**Rattus norvegicus Ufl1, E3 UFM1-protein ligase 1**

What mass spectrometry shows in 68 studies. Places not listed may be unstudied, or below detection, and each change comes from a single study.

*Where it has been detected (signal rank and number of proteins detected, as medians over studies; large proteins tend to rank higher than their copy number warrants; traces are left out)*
• spermatocytes  no. 360 of 4300 (1 study)
• spermatids  no. 360 of 4200 (1 study)
• prostate  no. 360 of 3900 (1 study)
• neurointermediate lobe of pituitary  no. 530 of 7400 (2 studies, 510 to 550)
• INS-1E cells  no. 560 of 6300 (2 studies, 510 to 610)
• submandibular gland  no. 580 of 4700 (1 study)
• Sertoli cells  no. 710 of 4400 (1 study)
• INS-1 832/13 cells  no. 780 of 3200 (1 study)
• bone marrow mesenchymal stromal cells  no. 1200 of 7300 (1 study)
• frontal cortex  no. 1200 of 6700 (1 study)
• spinal cord  no. 1200 of 6200 (3 studies, 1200 to 4000)
• R28 cells  no. 1000 of 4200 (1 study)
• testis  no. 880 of 3000 (4 studies, 740 to 950)
• RCS cells  no. 930 of 3400 (1 study)
• liver  no. 960 of 3300 (12 studies, middle half 900 to 1000)
• cardiomyocytes  no. 1200 of 4200 (2 studies, 1100 to 1300)
• cardiomyocyte-neuron co-culture  no. 920 of 2500 (1 study)
• NR8383 cells  no. 1100 of 3700 (2 studies, 770 to 1500)
• lateral septum  no. 1200 of 3800 (1 study)
• primitive heart tube  no. 1600 of 7100 (1 study)
• cardiac fibroblasts  no. 1100 of 2800 (1 study)
• heart primordium  no. 1800 of 7200 (1 study)
• INS-1 cells  no. 1600 of 5000 (1 study)
• heart ventricle  no. 1100 of 2100 (1 study)
• NR8383 macrophages  no. 860 of 1300 (1 study)
• left atrium  no. 1800 of 5600 (1 study)
• right atrium  no. 1900 of 5700 (1 study)
• heart  no. 1900 of 5500 (4 studies, 1300 to 2700)
• nucleus accumbens  no. 2000 of 5900 (2 studies, 1300 to 2600)
• kidney  no. 1600 of 4000 (6 studies, 1500 to 2300)
• astrocytes  no. 1600 of 3700 (1 study)
• lung  no. 1900 of 5100 (3 studies, 1400 to 2300)
• spleen  no. 1400 of 2600 (1 study)
• left ventricle  no. 2000 of 5400 (1 study)
• atrial cardiomyocytes  no. 1800 of 4400 (1 study)
• kidney tubules  no. 2200 of 5900 (1 study)
• right ventricle  no. 2100 of 5300 (1 study)
• primary hepatocytes  no. 1400 of 2200 (1 study)
• ovary  no. 1500 of 2400 (1 study)
• heart left ventricle  no. 1900 of 3400 (3 studies, 1800 to 2600)
• glomerulus  no. 2500 of 6200 (1 study)
• cerebellum molecular layer  no. 2300 of 5100 (1 study)
• cerebellar white matter  no. 2300 of 4900 (1 study)
• skeletal muscle  no. 2000 of 3400 (1 study)
• hippocampus  no. 2900 of 6800 (4 studies, 2000 to 3600)
• brain  no. 2100 of 3200 (3 studies, 1900 to 3600)
• cortical neurons  no. 2500 of 4700 (1 study)
• trigeminal ganglion  no. 2600 of 4800 (1 study)
• cultured neuronal cells  no. 3200 of 6300 (1 study)
• medial amygdala  no. 3000 of 4500 (1 study)

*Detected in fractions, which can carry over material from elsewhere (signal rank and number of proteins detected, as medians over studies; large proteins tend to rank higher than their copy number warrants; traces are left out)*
• INS-1E cells, membranes  no. 250 of 9300 (1 study)
• INS-1E cells, nucleus  no. 790 of 9300 (1 study)
• spermatids, manchette  no. 350 of 1700 (1 study)
• liver, microsomes  no. 730 of 5400 (1 study)
• frontal cortex, synaptosomes  no. 870 of 6700 (1 study)
• L6 myoblasts, membranes  no. 930 of 6200 (1 study)
• right ventricle, mitochondria  no. 660 of 2500 (1 study)

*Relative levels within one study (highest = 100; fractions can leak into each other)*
• testis 100, liver 65, spleen 26, lung 25, down to heart 14
• testis 100, lung 38, kidney 38, skeletal muscle 35
• fractions of INS-1E cells: membranes 100, nucleus 45, whole 35, cytoplasm 4

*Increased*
• rat INS-1E insulinoma cells; thapsigargin 200 nM (24 h) vs untreated: 2× (n=2)

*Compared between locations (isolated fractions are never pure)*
• Rattus norvegicus; brain vs liver: 2.3× lower (n=3)
• Rattus norvegicus INS-1E cells; cytoplasm vs total lysate: 12× lower (n=3)
• Rattus norvegicus INS-1E cells; membrane fraction vs total lysate: 2.3× higher (n=3)
• Rattus norvegicus; kidney vs liver: 2× lower (n=3)
• Rattus norvegicus; liver vs brain: 3× higher (n=8, technical repeats)
• Rattus norvegicus; skeletal muscle vs liver, both fresh frozen: 3.5× lower (n=4)
• Rattus norvegicus; testis vs kidney: 2.7× higher (n=4)